Cytochrome P450 4A10 (Cyp4a10), Mus musculus

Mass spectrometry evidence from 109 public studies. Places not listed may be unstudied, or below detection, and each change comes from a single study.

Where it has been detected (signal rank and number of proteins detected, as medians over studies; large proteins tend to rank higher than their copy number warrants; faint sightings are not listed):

kidney cortex | rank 480 of 1700 (1 study)
liver | rank 1200 of 4900 (80 studies, middle half 920 to 1700)
hepatocytes | rank 1500 of 7100 (2 studies, 1400 to 1600)
kidney | rank 1400 of 5200 (22 studies, middle half 1100 to 1700)
kidney tubules | rank 1800 of 6100 (2 studies, 1500 to 2100)
primary hepatocytes | rank 1800 of 4900 (2 studies, 950 to 2600)
glomerulus | rank 2400 of 4100 (2 studies, 1900 to 2900)
glomeruli | rank 5100 of 9700 (1 study)

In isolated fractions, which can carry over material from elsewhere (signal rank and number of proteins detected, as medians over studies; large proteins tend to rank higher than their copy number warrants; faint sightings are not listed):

kidney, integral membranes | rank 260 of 1700 (1 study)
liver, cytoplasm | rank 580 of 6600 (1 study)
liver, membranes | rank 460 of 3500 (1 study)
kidney, extracted fraction | rank 650 of 2300 (1 study)
liver, nuclear extract | rank 1600 of 6500 (1 study)

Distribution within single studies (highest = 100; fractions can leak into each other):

kidney 100, liver 71, brain 24
kidney 100
liver 100, kidney 46, brain 23

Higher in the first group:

30% caloric restriction vs ad libitum feeding, both with vehicle, in kidney of adult male C57Bl6 mice: 3.3× (n=5)
4 weeks vs 1 week of age, in kidney of C57BL/6J mice: 4.8× (n=10)
methionine-deprived diet vs control diet, both after ischemia-reperfusion injury, in kidney of male mice: 1.5× (n=3)
CDAHFD vs regular chow, in liver of mice: 3.1× (n=6)
Coasy ASO vs control ASO, both on CDAHFD, in liver of mice: 14× (n=6)
IMT vs vehicle, both on a high-fat diet, in liver tissue of adult male C57BL/6N mice on a high-fat diet: 3× (n=3)
IMT vs vehicle, both on a chow diet, in ultrapure mitochondria isolated from liver of adult male C57BL/6N mice on a chow diet: 2.4× (n=3)
IMT vs vehicle, both on a high-fat diet, in ultrapure mitochondria isolated from liver of adult male C57BL/6N mice on a high-fat diet: 6× (n=3)
high-fat diet vs normal chow diet, in liver of adult male C57BL/6J mice: 2.4× (n=2)
high-fat diet alternating with ketogenic diet vs high-fat diet alone, in liver of adult male C57BL/6J mice: 1.9× (n=2)
hepatocyte GR knockout vs GFP control, fed at zeitgeber time 18, in liver of adult Nr3c1 fl/fl mice: 1.6× (n=6)
4 weeks vs 1 week of age, in liver of C57BL/6J mice: 1.9× (n=10)
lanifibranor (30 mg/kg, 21 days) vs vehicle, in liver of female Lal-/- (lysosomal acid lipase-deficient) mice: 27× (n=4)
cold (5 °C) vs thermoneutral (30 °C), 3 weeks, in liver of male C57BL/6J mice: 1.7× (n=8)
p62 S351A knock-in vs p62 wild type, both with hepatocyte Atg7 knockout, in cytoplasmic fraction of livers from 3-month-old C57BL/6 mice: 8.7×
p62 T352A knock-in vs p62 wild type, both with hepatocyte Atg7 knockout, in cytoplasmic fraction of livers from 3-month-old C57BL/6 mice: 12×
high-fat diet vs low-fat diet, in liver of mice: 1.8× (n=5)
24 h 2D culture of primary hepatocytes vs whole liver, in primary hepatocytes isolated from liver of adult male C57BL/6NTac mice and 2D-cultured vs liver of adult male C57BL/6NTac mice: quantified only in Cultured 24 h (n=8)

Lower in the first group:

liver-specific Uox knockout vs control, in kidney of mice with hepatocyte-specific Uox deletion and control mice: 1.7× (n=6)
DEN-induced tumor vs saline-treated liver, in mitochondria isolated from liver of adult C3H/HeJ mice: 3.6× (n=8)
DEN-induced tumor vs nontumor tissue of DEN-treated mice, in mitochondria isolated from liver of adult C3H/HeJ mice: 4.1× (n=9)
Apc/Smad4 intestinal cancer cachexia vs wild-type littermates, females, in liver of C57BL/6N-background mice: 4.5× (n=2)
Apc/Smad4 intestinal cancer cachexia vs wild-type littermates, males, in liver of C57BL/6N-background mice: 2.4× (n=2)
SEKI melanoma xenograft cachexia vs tumour-free controls, females, in liver of BALB/c nude mice: 5.1× (n=2)
HPRT1 DsiRNA lipid nanoparticles vs no lipid nanoparticles, wild type, in liver of mice: 2.5× (n=3)
hepatocyte Tsc1 knockout vs wild type, in livers of adult female mice after 24 h fasting: 1.5× (n=4)
hepatocyte Tsc1 knockout with RagA GTP vs wild type, in livers of adult female mice after 24 h fasting: 6.1× (n=4)
advanced NASH (fibrotic) vs normal, in liver of mice: 3× (n=8)
arachidonic acid-rich ARASCO oil diet vs standard HFFC diet, in Faah S268D knock-in mice, in liver of adult mice fed a high-fat, high-fructose, high-cholesterol (HFFC) diet: 2× (n=7)
hepatocyte-specific Atg7 knockout vs control, in cytoplasmic fraction of livers from 3-month-old C57BL/6 mice: 20×
long-acting glucagon analogue vs vehicle, chow diet, in liver of mice: 2.7× (n=4)

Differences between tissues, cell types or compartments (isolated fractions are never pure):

kidney vs brain, in Mus musculus: 4.1× higher (n=2)
kidney vs brain, in Mus musculus: 2× higher (n=2)
kidney vs liver, ZT4, in Mus musculus nuclear extract: 2.1× lower (n=3)
kidney vs liver, ZT7, in Mus musculus nuclear extract: 2× lower (n=3)
lobule layer 8 vs lobule layer 1, in hepatocytes sorted by CD73 and E-cadherin from mouse liver: 19× lower (n=5)
liver vs brain, in Mus musculus: 2.9× higher (n=2)
liver vs brain, in Mus musculus: 4.3× higher (n=2)
lung vs kidney, in Mus musculus: quantified only in kidney (n=3)

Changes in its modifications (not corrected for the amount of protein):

S439 phosphorylation (O88833): long-acting glucagon analogue vs vehicle, chow diet, in liver of mice: 1.9× lower (n=4)